# NP_510972.1 – cytochrome c oxidase subunit II (mitochondrion) in Kryptolebias marmoratus

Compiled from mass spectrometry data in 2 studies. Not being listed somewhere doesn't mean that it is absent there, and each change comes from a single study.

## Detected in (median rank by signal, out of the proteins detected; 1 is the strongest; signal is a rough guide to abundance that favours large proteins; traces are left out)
- liver: #360 of 800 (1 study)
- brain: #460 of 810 (1 study)
- forebrain: #750 of 1200 (1 study)